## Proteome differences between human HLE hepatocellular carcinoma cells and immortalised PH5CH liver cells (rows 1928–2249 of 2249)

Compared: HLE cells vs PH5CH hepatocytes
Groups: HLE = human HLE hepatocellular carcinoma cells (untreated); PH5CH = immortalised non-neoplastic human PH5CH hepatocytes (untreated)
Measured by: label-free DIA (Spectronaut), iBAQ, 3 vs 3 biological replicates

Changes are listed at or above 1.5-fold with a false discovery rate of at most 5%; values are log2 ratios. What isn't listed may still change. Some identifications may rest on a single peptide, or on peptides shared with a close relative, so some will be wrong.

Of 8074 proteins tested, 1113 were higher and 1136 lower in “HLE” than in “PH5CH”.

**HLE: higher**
SORBS3 (Vinexin)	+0.7, 3/3 agree, q=0.008
RETSAT (All-trans-retinol 13,14-reductase)	+0.7, 3/3 agree, q=0.03
DDX54 (ATP-dependent RNA helicase DDX54)	+0.7, 3/3 agree, q=0.004
RAB11FIP5 (Rab11 family-interacting protein 5)	+0.7, 3/3 agree, q=0.03
POLA1 (DNA polymerase alpha catalytic subunit)	+0.7, 3/3 agree, q=0.02
UBA2 (SUMO-activating enzyme subunit 2)	+0.7, 3/3 agree, q=0.02
TOLLIP (Toll-interacting protein)	+0.7, 3/3 agree, q=0.009
LLPH (Protein LLP homolog)	+0.7, 3/3 agree, q=0.04
IMPA2 (Inositol monophosphatase 2)	+0.7, 3/3 agree, q=0.02
MAPK8IP3 (C-Jun-amino-terminal kinase-interacting protein 3)	+0.7, 3/3 agree, q=0.05
WDR83 (WD repeat domain-containing protein 83)	+0.7, 3/3 agree, q=0.04
AAMDC (Mth938 domain-containing protein)	+0.7, 3/3 agree, q=0.02
PRKD2 (Serine/threonine-protein kinase D2)	+0.7, 3/3 agree, q=0.02
EXOSC1 (Exosome complex component CSL4)	+0.7, 3/3 agree, q=0.009
TUBB6 (Tubulin beta-6 chain)	+0.7, 3/3 agree, q=0.02
MAT2B (Methionine adenosyltransferase 2 subunit beta)	+0.7, 3/3 agree, q=0.02
UTP4 (U3 small nucleolar RNA-associated protein 4 homolog)	+0.7, 3/3 agree, q=0.01
B4GALT5 (Beta-1,4-galactosyltransferase 5)	+0.7, 3/3 agree, q=0.04
RRAGB (Ras-related GTP-binding protein B)	+0.7, 3/3 agree, q=0.04
PBX2 (Pre-B-cell leukemia transcription factor 2)	+0.7, 3/3 agree, q=0.03
FYCO1 (FYVE and coiled-coil domain-containing protein 1)	+0.7, 3/3 agree, q=0.02
NFKBIB (NF-kappa-B inhibitor beta)	+0.7, 3/3 agree, q=0.03
MARS1 (Methionine--tRNA ligase, cytoplasmic)	+0.7, 3/3 agree, q=0.008
PPP2R5C (Serine/threonine-protein phosphatase 2A 56 kDa regulatory subunit gamma isoform)	+0.7, 3/3 agree, q=0.006
CCDC9 (Coiled-coil domain-containing protein 9)	+0.7, 3/3 agree, q=0.008
TBCB (Tubulin-folding cofactor B)	+0.7, 3/3 agree, q=0.006
SPRYD7 (SPRY domain-containing protein 7)	+0.7, 3/3 agree, q=0.006
MYG1 (MYG1 exonuclease)	+0.7, 3/3 agree, q=0.002
ZCCHC4 (rRNA N(6)-adenosine-methyltransferase ZCCHC4)	+0.7, 3/3 agree, q=0.03
CERS5 (Ceramide synthase 5)	+0.7, 3/3 agree, q=0.03
TGFBRAP1 (Transforming growth factor-beta receptor-associated protein 1)	+0.7, 3/3 agree, q=0.04
CAPN7 (Calpain-7)	+0.7, 3/3 agree, q=0.02
GIT1 (ARF GTPase-activating protein GIT1)	+0.7, 3/3 agree, q=0.02
HACL1 (2-hydroxyacyl-CoA lyase 1)	+0.7, 3/3 agree, q=0.05
MLH1 (DNA mismatch repair protein Mlh1)	+0.7, 3/3 agree, q=0.01
LARP1 (La-related protein 1)	+0.7, 3/3 agree, q=0.006
ATF7IP (Activating transcription factor 7-interacting protein 1)	+0.7, 3/3 agree, q=0.05
KCMF1 (E3 ubiquitin-protein ligase KCMF1)	+0.7, 3/3 agree, q=0.04
COIL (Coilin)	+0.7, 3/3 agree, q=0.02
MDN1 (Midasin)	+0.7, 3/3 agree, q=0.02
IGF2BP3 (Insulin-like growth factor 2 mRNA-binding protein 3)	+0.7, 3/3 agree, q=0.002
HADHB (Trifunctional enzyme subunit beta, mitochondrial)	+0.7, 3/3 agree, q=0.007
POLR1E (DNA-directed RNA polymerase I subunit RPA49)	+0.7, 3/3 agree, q=0.006
GNL3 (Guanine nucleotide-binding protein-like 3)	+0.7, 3/3 agree, q=0.05
TATDN1 (Deoxyribonuclease TATDN1)	+0.7, 3/3 agree, q=0.04
METAP1 (Methionine aminopeptidase 1)	+0.7, 3/3 agree, q=0.01
PLEC (Plectin)	+0.7, 3/3 agree, q=0.002
GRWD1 (Glutamate-rich WD repeat-containing protein 1)	+0.7, 3/3 agree, q=0.005
ARID1A (AT-rich interactive domain-containing protein 1A)	+0.7, 3/3 agree, q=0.04
PPP1R21 (Protein phosphatase 1 regulatory subunit 21)	+0.7, 3/3 agree, q=0.01
REEP3 (Receptor expression-enhancing protein 3)	+0.7, 3/3 agree, q=0.02
DDX20 (Probable ATP-dependent RNA helicase DDX20)	+0.7, 3/3 agree, q=0.01
DHRS7 (Dehydrogenase/reductase SDR family member 7)	+0.7, 3/3 agree, q=0.02
VPS35 (Vacuolar protein sorting-associated protein 35)	+0.7, 3/3 agree, q=0.004
UTP6 (U3 small nucleolar RNA-associated protein 6 homolog)	+0.7, 3/3 agree, q=0.02
GBE1 (1,4-alpha-glucan-branching enzyme)	+0.7, 3/3 agree, q=0.04
TRIOBP (TRIO and F-actin-binding protein)	+0.7, 3/3 agree, q=0.03
VPS29 (Vacuolar protein sorting-associated protein 29)	+0.7, 3/3 agree, q=0.01
ZW10 (Centromere/kinetochore protein zw10 homolog)	+0.7, 3/3 agree, q=0.006
PHLDB1 (Pleckstrin homology-like domain family B member 1)	+0.7, 3/3 agree, q=0.008
STAT2 (Signal transducer and activator of transcription 2)	+0.7, 3/3 agree, q=0.03
CLCC1 (Chloride channel CLIC-like protein 1)	+0.7, 3/3 agree, q=0.01
NDUFAF3 (NADH dehydrogenase [ubiquinone] 1 alpha subcomplex assembly factor 3)	+0.7, 3/3 agree, q=0.02
ABLIM1 (Actin-binding LIM protein 1)	+0.7, 3/3 agree, q=0.02
DST (Dystonin)	+0.7, 3/3 agree, q=0.009
DCTD (Deoxycytidylate deaminase)	+0.7, 3/3 agree, q=0.01
PPP5C (Serine/threonine-protein phosphatase 5)	+0.7, 3/3 agree, q=0.02
CCNH (Cyclin-H)	+0.7, 3/3 agree, q=0.03
ATAD3B (ATPase family AAA domain-containing protein 3B)	+0.7, 3/3 agree, q=0.03
VCL (Vinculin)	+0.7, 3/3 agree, q=0.02
WNK1 (Serine/threonine-protein kinase WNK1)	+0.7, 3/3 agree, q=0.02
NDRG3 (Protein NDRG3)	+0.7, 3/3 agree, q=0.02
TCP11L1 (T-complex protein 11-like protein 1)	+0.7, 3/3 agree, q=0.02
SCML2 (Sex comb on midleg-like protein 2)	+0.7, 3/3 agree, q=0.04
KIF20A (Kinesin-like protein KIF20A)	+0.7, 3/3 agree, q=0.02
CWC27 (Spliceosome-associated protein CWC27 homolog)	+0.7, 3/3 agree, q=0.03
MSH3 (DNA mismatch repair protein Msh3)	+0.7, 3/3 agree, q=0.01
PARK7 (Parkinson disease protein 7)	+0.7, 3/3 agree, q=0.03
ESF1 (ESF1 homolog)	+0.7, 3/3 agree, q=0.009
CAD (Multifunctional protein CAD)	+0.7, 3/3 agree, q=0.003
TPRKB (EKC/KEOPS complex subunit TPRKB)	+0.7, 3/3 agree, q=0.008
WDR75 (WD repeat-containing protein 75)	+0.7, 3/3 agree, q=0.04
RAB10 (Ras-related protein Rab-10)	+0.7, 3/3 agree, q=0.007
ATG5 (Autophagy protein 5)	+0.7, 3/3 agree, q=0.04
WDR36 (WD repeat-containing protein 36)	+0.7, 3/3 agree, q=0.01
SEPTIN6 (Septin-6)	+0.7, 3/3 agree, q=0.007
RBM45 (RNA-binding protein 45)	+0.7, 3/3 agree, q=0.02
PHF3 (PHD finger protein 3)	+0.7, 3/3 agree, q=0.03
NOP58 (Nucleolar protein 58)	+0.7, 3/3 agree, q=0.02
NUDC (Nuclear migration protein nudC)	+0.7, 3/3 agree, q=0.01
GLS (Glutaminase kidney isoform, mitochondrial)	+0.7, 3/3 agree, q=0.008
NUMA1 (Nuclear mitotic apparatus protein 1)	+0.7, 3/3 agree, q=0.008
DAPK3 (Death-associated protein kinase 3)	+0.7, 3/3 agree, q=0.02
DDX52 (Probable ATP-dependent RNA helicase DDX52)	+0.7, 3/3 agree, q=0.008
FBL (rRNA 2'-O-methyltransferase fibrillarin)	+0.7, 3/3 agree, q=0.007
BCCIP (BRCA2 and CDKN1A-interacting protein)	+0.7, 3/3 agree, q=0.005
RARS1 (Arginine--tRNA ligase, cytoplasmic)	+0.7, 3/3 agree, q=0.009
PKN2 (Serine/threonine-protein kinase N2)	+0.7, 3/3 agree, q=0.007
AARSD1 (Alanyl-tRNA editing protein Aarsd1)	+0.7, 3/3 agree, q=0.005
STXBP3 (Syntaxin-binding protein 3)	+0.7, 3/3 agree, q=0.009
DDX47 (Probable ATP-dependent RNA helicase DDX47)	+0.6, 3/3 agree, q=0.004
GSTM3 (Glutathione S-transferase Mu 3)	+0.6, 3/3 agree, q=0.009
DDX27 (Probable ATP-dependent RNA helicase DDX27)	+0.6, 3/3 agree, q=0.004
CMIP (C-Maf-inducing protein)	+0.6, 3/3 agree, q=0.04
RAD50 (DNA repair protein RAD50)	+0.6, 3/3 agree, q=0.03
PYGL (Glycogen phosphorylase, liver form)	+0.6, 3/3 agree, q=0.004
TIMM50 (Mitochondrial import inner membrane translocase subunit TIM50)	+0.6, 3/3 agree, q=0.005
ABCE1 (ATP-binding cassette sub-family E member 1)	+0.6, 3/3 agree, q=0.004
CARS1 (Cysteine--tRNA ligase, cytoplasmic)	+0.6, 3/3 agree, q=0.01
ELMOD2 (ELMO domain-containing protein 2)	+0.6, 3/3 agree, q=0.03
SARS2 (Serine--tRNA ligase, mitochondrial)	+0.6, 3/3 agree, q=0.02
CDC40 (Pre-mRNA-processing factor 17)	+0.6, 3/3 agree, q=0.02
APOOL (MICOS complex subunit MIC27)	+0.6, 3/3 agree, q=0.02
DNAJC1 (DnaJ homolog subfamily C member 1)	+0.6, 3/3 agree, q=0.01
ARIH2 (E3 ubiquitin-protein ligase ARIH2)	+0.6, 3/3 agree, q=0.03
ABCB7 (Iron-sulfur clusters transporter ABCB7, mitochondrial)	+0.6, 3/3 agree, q=0.01
RCC1 (Regulator of chromosome condensation)	+0.6, 3/3 agree, q=0.009
MRTO4 (mRNA turnover protein 4 homolog)	+0.6, 3/3 agree, q=0.006
IFI16 (Gamma-interferon-inducible protein 16)	+0.6, 3/3 agree, q=0.03
PHC2 (Polyhomeotic-like protein 2)	+0.6, 3/3 agree, q=0.02
POLR3C (DNA-directed RNA polymerase III subunit RPC3)	+0.6, 3/3 agree, q=0.008
CHMP2A (Charged multivesicular body protein 2a)	+0.6, 3/3 agree, q=0.009
GPATCH4 (G patch domain-containing protein 4)	+0.6, 3/3 agree, q=0.01
ATL3 (Atlastin-3)	+0.6, 3/3 agree, q=0.01
ABHD14B (Putative protein-lysine deacylase ABHD14B)	+0.6, 3/3 agree, q=0.02
NOB1 (RNA-binding protein NOB1)	+0.6, 3/3 agree, q=0.04
GCLM (Glutamate--cysteine ligase regulatory subunit)	+0.6, 3/3 agree, q=0.01
EIF3M (Eukaryotic translation initiation factor 3 subunit M)	+0.6, 3/3 agree, q=0.007
ZNF326 (DBIRD complex subunit ZNF326)	+0.6, 3/3 agree, q=0.01
ACSL3 (Fatty acid CoA ligase Acsl3)	+0.6, 3/3 agree, q=0.04
EARS2 (Nondiscriminating glutamyl-tRNA synthetase EARS2, mitochondrial)	+0.6, 3/3 agree, q=0.01
NOP2 (28S rRNA (cytosine(4447)-C(5))-methyltransferase)	+0.6, 3/3 agree, q=0.007
UTP14A (U3 small nucleolar RNA-associated protein 14 homolog A)	+0.6, 3/3 agree, q=0.02
WDR13 (WD repeat-containing protein 13)	+0.6, 3/3 agree, q=0.02
TSEN34 (tRNA-splicing endonuclease subunit Sen34)	+0.6, 3/3 agree, q=0.02
SPCS2 (Signal peptidase complex subunit 2)	+0.6, 3/3 agree, q=0.03
AGO1 (Protein argonaute-1)	+0.6, 3/3 agree, q=0.04
FARSA (Phenylalanine--tRNA ligase alpha subunit)	+0.6, 3/3 agree, q=0.004
PRPSAP2 (Phosphoribosyl pyrophosphate synthase-associated protein 2)	+0.6, 3/3 agree, q=0.03
TMEM160 (Transmembrane protein 160)	+0.6, 3/3 agree, q=0.02
BICC1 (Protein bicaudal C homolog 1)	+0.6, 3/3 agree, q=0.009
ENO1 (Alpha-enolase)	+0.6, 3/3 agree, q=0.005
AP3M1 (AP-3 complex subunit mu-1)	+0.6, 3/3 agree, q=0.007
NGDN (Neuroguidin)	+0.6, 3/3 agree, q=0.04
HABP2 (Factor VII-activating protease)	+0.6, 3/3 agree, q=0.03
NDUFS2 (NADH dehydrogenase [ubiquinone] iron-sulfur protein 2, mitochondrial)	+0.6, 3/3 agree, q=0.02
DDT (D-dopachrome decarboxylase)	+0.6, 3/3 agree, q=0.01
IER3IP1 (Immediate early response 3-interacting protein 1)	+0.6, 3/3 agree, q=0.007
SIRT3 (NAD-dependent protein deacetylase sirtuin-3, mitochondrial)	+0.6, 3/3 agree, q=0.05
RRP12 (RRP12-like protein)	+0.6, 3/3 agree, q=0.01
TWF2 (Twinfilin-2)	+0.6, 3/3 agree, q=0.006
GAPDH (Glyceraldehyde-3-phosphate dehydrogenase)	+0.6, 3/3 agree, q=0.007
APEX1 (DNA repair nuclease/redox regulator APEX1)	+0.6, 3/3 agree, q=0.04
SMARCE1 (SWI/SNF-related matrix-associated actin-dependent regulator of chromatin subfamily E member 1)	+0.6, 3/3 agree, q=0.04
DDRGK1 (DDRGK domain-containing protein 1)	+0.6, 3/3 agree, q=0.006
SLBP (Histone RNA hairpin-binding protein)	+0.6, 3/3 agree, q=0.01
GOPC (Golgi-associated PDZ and coiled-coil motif-containing protein)	+0.6, 3/3 agree, q=0.02
UCHL1 (Ubiquitin carboxyl-terminal hydrolase isozyme L1)	+0.6, 3/3 agree, q=0.009
ARFIP2 (Arfaptin-2)	+0.6, 3/3 agree, q=0.04
ORC3 (Origin recognition complex subunit 3)	+0.6, 3/3 agree, q=0.04
NFS1 (Cysteine desulfurase)	+0.6, 3/3 agree, q=0.008
PES1 (Pescadillo homolog)	+0.6, 3/3 agree, q=0.01
RBM7 (RNA-binding protein 7)	+0.6, 3/3 agree, q=0.02
MDH1 (Malate dehydrogenase, cytoplasmic)	+0.6, 3/3 agree, q=0.006
PEX3 (Peroxisomal biogenesis factor 3)	+0.6, 3/3 agree, q=0.04
CLIP1 (CAP-Gly domain-containing linker protein 1)	+0.6, 3/3 agree, q=0.02
OARD1 (ADP-ribose glycohydrolase OARD1)	+0.6, 3/3 agree, q=0.03
CAP1 (Adenylyl cyclase-associated protein 1)	+0.6, 3/3 agree, q=0.006
LRBA (Lipopolysaccharide-responsive and beige-like anchor protein)	+0.6, 3/3 agree, q=0.03
MEAK7 (MTOR-associated protein MEAK7)	+0.6, 3/3 agree, q=0.05
XPO7 (Exportin-7)	+0.6, 3/3 agree, q=0.01
CNDP2 (Cytosolic non-specific dipeptidase)	+0.6, 3/3 agree, q=0.01
RAP1A (Ras-related protein Rap-1A)	+0.6, 3/3 agree, q=0.01
NOL6 (Nucleolar protein 6)	+0.6, 3/3 agree, q=0.02
KIN (DNA/RNA-binding protein KIN17)	+0.6, 3/3 agree, q=0.05
CFL2 (Cofilin-2)	+0.6, 3/3 agree, q=0.02
LMCD1 (LIM and cysteine-rich domains protein 1)	+0.6, 3/3 agree, q=0.009
SCFD1 (Sec1 family domain-containing protein 1)	+0.6, 3/3 agree, q=0.01
PSMD4 (26S proteasome non-ATPase regulatory subunit 4)	+0.6, 3/3 agree, q=0.01

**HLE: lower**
MED15 (Mediator of RNA polymerase II transcription subunit 15)	-0.7, 3/3 agree, q=0.02
POLR2K (DNA-directed RNA polymerases I, II, and III subunit RPABC4)	-0.7, 3/3 agree, q=0.01
YWHAE (14-3-3 protein epsilon)	-0.7, 3/3 agree, q=0.03
TMEM109 (Voltage-gated monoatomic cation channel TMEM109)	-0.7, 3/3 agree, q=0.008
ACAA2 (3-ketoacyl-CoA thiolase, mitochondrial)	-0.7, 3/3 agree, q=0.03
EHD4 (EH domain-containing protein 4)	-0.7, 3/3 agree, q=0.03
MAP4K4 (Mitogen-activated protein kinase kinase kinase kinase 4)	-0.7, 3/3 agree, q=0.02
MRFAP1 (MORF4 family-associated protein 1)	-0.7, 3/3 agree, q=0.03
RAB8B (Ras-related protein Rab-8B)	-0.7, 3/3 agree, q=0.008
FBXL12 (F-box/LRR-repeat protein 12)	-0.7, 3/3 agree, q=0.02
CHLSN (Protein cholesin)	-0.7, 3/3 agree, q=0.03
GOSR1 (Golgi SNAP receptor complex member 1)	-0.7, 3/3 agree, q=0.008
DBR1 (Lariat debranching enzyme)	-0.7, 3/3 agree, q=0.008
ZFYVE19 (Abscission/NoCut checkpoint regulator)	-0.7, 3/3 agree, q=0.01
CHIC2 (Cysteine-rich hydrophobic domain-containing protein 2)	-0.7, 3/3 agree, q=0.04
METTL15 (12S rRNA N(4)-cytidine methyltransferase METTL15)	-0.7, 3/3 agree, q=0.04
PTBP3 (Polypyrimidine tract-binding protein 3)	-0.7, 3/3 agree, q=0.01
ARPC4 (Actin-related protein 2/3 complex subunit 4)	-0.7, 3/3 agree, q=0.006
CYB5R1 (NADH-cytochrome b5 reductase 1)	-0.7, 3/3 agree, q=0.03
PGLS (6-phosphogluconolactonase)	-0.7, 3/3 agree, q=0.007
PUS7 (Pseudouridylate synthase 7 homolog)	-0.7, 3/3 agree, q=0.005
PCYT1B (Choline-phosphate cytidylyltransferase B)	-0.7, 3/3 agree, q=0.03
INPP1 (Inositol polyphosphate 1-phosphatase)	-0.7, 3/3 agree, q=0.01
SRRM2 (Serine/arginine repetitive matrix protein 2)	-0.7, 3/3 agree, q=0.02
ARID4B (AT-rich interactive domain-containing protein 4B)	-0.7, 3/3 agree, q=0.05
BRD4 (Bromodomain-containing protein 4)	-0.7, 3/3 agree, q=0.004
TFG (Protein TFG)	-0.7, 3/3 agree, q=0.03
NSL1 (Kinetochore-associated protein NSL1 homolog)	-0.7, 3/3 agree, q=0.01
PPP1R12B (Protein phosphatase 1 regulatory subunit 12B)	-0.7, 3/3 agree, q=0.04
HUS1 (Checkpoint protein HUS1)	-0.7, 3/3 agree, q=0.03
PAK1 (Serine/threonine-protein kinase PAK 1)	-0.7, 3/3 agree, q=0.02
ANXA2 (Annexin A2)	-0.7, 3/3 agree, q=0.01
TXN (Thioredoxin)	-0.7, 3/3 agree, q=0.03
MMAB (Corrinoid adenosyltransferase MMAB)	-0.7, 3/3 agree, q=0.03
SUB1 (Activated RNA polymerase II transcriptional coactivator p15)	-0.7, 3/3 agree, q=0.02
MFN1 (Mitofusin-1)	-0.7, 3/3 agree, q=0.02
MTERF3 (Transcription termination factor 3, mitochondrial)	-0.7, 3/3 agree, q=0.05
TBC1D22A (TBC1 domain family member 22A)	-0.7, 3/3 agree, q=0.02
DNASE2 (Deoxyribonuclease-2-alpha)	-0.7, 3/3 agree, q=0.03
FH (Fumarate hydratase, mitochondrial)	-0.7, 3/3 agree, q=0.02
RAP1GDS1 (Rap1 GTPase-GDP dissociation stimulator 1)	-0.7, 3/3 agree, q=0.01
NDUFA4 (Cytochrome c oxidase subunit NDUFA4)	-0.7, 3/3 agree, q=0.007
ECHS1 (Enoyl-CoA hydratase, mitochondrial)	-0.7, 3/3 agree, q=0.007
SKA2 (Spindle and kinetochore-associated protein 2)	-0.7, 3/3 agree, q=0.03
FNTA (Protein farnesyltransferase/geranylgeranyltransferase type-1 subunit alpha)	-0.7, 3/3 agree, q=0.02
RP2 (Protein XRP2)	-0.7, 3/3 agree, q=0.01
PPP3CA (Protein phosphatase 3 catalytic subunit alpha)	-0.7, 3/3 agree, q=0.009
RAB2B (Ras-related protein Rab-2B)	-0.7, 3/3 agree, q=0.04
PRPF38B (Pre-mRNA-splicing factor 38B)	-0.7, 3/3 agree, q=0.02
UMPS (Uridine 5'-monophosphate synthase)	-0.7, 3/3 agree, q=0.01
SRSF5 (Serine/arginine-rich splicing factor 5)	-0.7, 3/3 agree, q=0.007
PLD3 (5'-3' exonuclease PLD3)	-0.7, 3/3 agree, q=0.01
PDAP1 (28 kDa heat- and acid-stable phosphoprotein)	-0.7, 3/3 agree, q=0.01
PDIA3 (Protein disulfide-isomerase A3)	-0.7, 3/3 agree, q=0.007
SHMT2 (Serine hydroxymethyltransferase, mitochondrial)	-0.7, 3/3 agree, q=0.01
PAPSS1 (Bifunctional 3'-phosphoadenosine 5'-phosphosulfate synthase 1)	-0.7, 3/3 agree, q=0.03
PIK3R4 (Phosphoinositide 3-kinase regulatory subunit 4)	-0.7, 3/3 agree, q=0.02
PLOD3 (Multifunctional procollagen lysine hydroxylase and glycosyltransferase LH3)	-0.7, 3/3 agree, q=0.004
FASTKD5 (FAST kinase domain-containing protein 5, mitochondrial)	-0.7, 3/3 agree, q=0.01
IWS1 (Protein IWS1 homolog)	-0.7, 3/3 agree, q=0.03
PHF23 (PHD finger protein 23)	-0.7, 3/3 agree, q=0.03
RIF1 (Telomere-associated protein RIF1)	-0.7, 3/3 agree, q=0.01
CIP2A (Protein CIP2A)	-0.7, 3/3 agree, q=0.01
PIK3C2A (Phosphatidylinositol 4-phosphate 3-kinase C2 domain-containing subunit alpha)	-0.7, 3/3 agree, q=0.02
SSBP1 (Single-stranded DNA-binding protein, mitochondrial)	-0.7, 3/3 agree, q=0.04
ACAT2 (Acetyl-CoA acetyltransferase, cytosolic)	-0.6, 3/3 agree, q=0.03
FZD7 (Frizzled-7)	-0.6, 3/3 agree, q=0.03
NDUFA6 (NADH dehydrogenase [ubiquinone] 1 alpha subcomplex subunit 6)	-0.6, 3/3 agree, q=0.04
RNF40 (E3 ubiquitin-protein ligase BRE1B)	-0.6, 3/3 agree, q=0.009
RNPS1 (RNA-binding protein with serine-rich domain 1)	-0.6, 3/3 agree, q=0.006
WDR70 (WD repeat-containing protein 70)	-0.6, 3/3 agree, q=0.01
GSTK1 (Glutathione S-transferase kappa 1)	-0.6, 3/3 agree, q=0.006
TP53BP2 (Apoptosis-stimulating of p53 protein 2)	-0.6, 3/3 agree, q=0.02
RXRA (Retinoic acid receptor RXR-alpha)	-0.6, 3/3 agree, q=0.03
H4C1 (Histone H4)	-0.6, 3/3 agree, q=0.01
CAMK1D (Calcium/calmodulin-dependent protein kinase type 1D)	-0.6, 3/3 agree, q=0.02
GCDH (Glutaryl-CoA dehydrogenase, mitochondrial)	-0.6, 3/3 agree, q=0.02
SET (Protein SET)	-0.6, 3/3 agree, q=0.004
CBX3 (Chromobox protein homolog 3)	-0.6, 3/3 agree, q=0.03
ZC3H18 (Zinc finger CCCH domain-containing protein 18)	-0.6, 3/3 agree, q=0.05
SYNPO (Synaptopodin)	-0.6, 3/3 agree, q=0.02
TPR (Nucleoprotein TPR)	-0.6, 3/3 agree, q=0.009
TCEAL4 (Transcription elongation factor A protein-like 4)	-0.6, 3/3 agree, q=0.03
NCAPH (Condensin complex subunit 2)	-0.6, 3/3 agree, q=0.04
PI4KB (Phosphatidylinositol 4-kinase beta)	-0.6, 3/3 agree, q=0.05
SUPT6H (Transcription elongation factor SPT6)	-0.6, 3/3 agree, q=0.02
KPNA4 (Importin subunit alpha-3)	-0.6, 3/3 agree, q=0.008
ACAD9 (Complex I assembly factor ACAD9, mitochondrial)	-0.6, 3/3 agree, q=0.04
DHX36 (ATP-dependent DNA/RNA helicase DHX36)	-0.6, 3/3 agree, q=0.03
AHSA1 (Activator of 90 kDa heat shock protein ATPase homolog 1)	-0.6, 3/3 agree, q=0.007
MSN (Moesin)	-0.6, 3/3 agree, q=0.009
FBXO28 (F-box only protein 28)	-0.6, 3/3 agree, q=0.03
CEP97 (Centrosomal protein of 97 kDa)	-0.6, 3/3 agree, q=0.03
ACBD6 (Acyl-CoA-binding domain-containing protein 6)	-0.6, 3/3 agree, q=0.01
SCO1 (Protein SCO1 homolog, mitochondrial)	-0.6, 3/3 agree, q=0.01
TLN1 (Talin-1)	-0.6, 3/3 agree, q=0.05
C17orf75 (Protein Njmu-R1)	-0.6, 3/3 agree, q=0.03
STK24 (Serine/threonine-protein kinase 24)	-0.6, 3/3 agree, q=0.01
CFDP1 (Craniofacial development protein 1)	-0.6, 3/3 agree, q=0.02
AKAP13 (A-kinase anchor protein 13)	-0.6, 3/3 agree, q=0.04
LIG1 (DNA ligase 1)	-0.6, 3/3 agree, q=0.008
GTF2A2 (Transcription initiation factor IIA subunit 2)	-0.6, 3/3 agree, q=0.01
NKTR (NK-tumor recognition protein)	-0.6, 3/3 agree, q=0.02
PITRM1 (Presequence protease, mitochondrial)	-0.6, 3/3 agree, q=0.009
AIP (AH receptor-interacting protein)	-0.6, 3/3 agree, q=0.04
MTM1 (Myotubularin)	-0.6, 3/3 agree, q=0.04
NCAPG (Condensin complex subunit 3)	-0.6, 3/3 agree, q=0.009
ANKRD17 (Ankyrin repeat domain-containing protein 17)	-0.6, 3/3 agree, q=0.02
MRPS23 (Small ribosomal subunit protein mS23)	-0.6, 3/3 agree, q=0.007
YTHDF3 (YTH domain-containing family protein 3)	-0.6, 3/3 agree, q=0.02
KIF22 (Kinesin-like protein KIF22)	-0.6, 3/3 agree, q=0.03
SERPINB8 (Serpin B8)	-0.6, 3/3 agree, q=0.02
EDC4 (Enhancer of mRNA-decapping protein 4)	-0.6, 3/3 agree, q=0.03
ANLN (Anillin)	-0.6, 3/3 agree, q=0.009
DPP3 (Dipeptidyl peptidase 3)	-0.6, 3/3 agree, q=0.006
AFG2B (ATPase family gene 2 protein homolog B)	-0.6, 3/3 agree, q=0.03
INTS10 (Integrator complex subunit 10)	-0.6, 3/3 agree, q=0.03
GCLC (Glutamate--cysteine ligase catalytic subunit)	-0.6, 3/3 agree, q=0.01
MECP2 (Methyl-CpG-binding protein 2)	-0.6, 3/3 agree, q=0.03
CCDC106 (Coiled-coil domain-containing protein 106)	-0.6, 3/3 agree, q=0.04
CREB1 (Cyclic AMP-responsive element-binding protein 1)	-0.6, 3/3 agree, q=0.02
CREBBP (CREB-binding protein)	-0.6, 3/3 agree, q=0.04
FAHD2A (Oxaloacetate tautomerase FAHD2A, mitochondrial)	-0.6, 3/3 agree, q=0.01
POLR1B (DNA-directed RNA polymerase I subunit RPA2)	-0.6, 3/3 agree, q=0.02
CDC42EP4 (Cdc42 effector protein 4)	-0.6, 3/3 agree, q=0.02
UACA (Uveal autoantigen with coiled-coil domains and ankyrin repeats)	-0.6, 3/3 agree, q=0.02
COG1 (Conserved oligomeric Golgi complex subunit 1)	-0.6, 3/3 agree, q=0.03
PPP1R7 (Protein phosphatase 1 regulatory subunit 7)	-0.6, 3/3 agree, q=0.007
PDCD4 (Programmed cell death protein 4)	-0.6, 3/3 agree, q=0.03
SRSF11 (Serine/arginine-rich splicing factor 11)	-0.6, 3/3 agree, q=0.02
NCBP3 (Nuclear cap-binding protein subunit 3)	-0.6, 3/3 agree, q=0.03
GOLPH3L (Golgi phosphoprotein 3-like)	-0.6, 3/3 agree, q=0.01
ZYX (Zyxin)	-0.6, 3/3 agree, q=0.007
PTPN12 (Tyrosine-protein phosphatase non-receptor type 12)	-0.6, 3/3 agree, q=0.02
USE1 (Vesicle transport protein USE1)	-0.6, 3/3 agree, q=0.02
TSPAN3 (Tetraspanin-3)	-0.6, 3/3 agree, q=0.05
HEXIM1 (Protein HEXIM1)	-0.6, 3/3 agree, q=0.03
QSOX1 (Sulfhydryl oxidase 1)	-0.6, 3/3 agree, q=0.04
UBAP2 (Ubiquitin-associated protein 2)	-0.6, 3/3 agree, q=0.009
NDE1 (Nuclear distribution protein nudE homolog 1)	-0.6, 3/3 agree, q=0.02
YLPM1 (YLP motif-containing protein 1)	-0.6, 3/3 agree, q=0.008
TSN (Translin)	-0.6, 3/3 agree, q=0.02
WDHD1 (WD repeat and HMG-box DNA-binding protein 1)	-0.6, 3/3 agree, q=0.01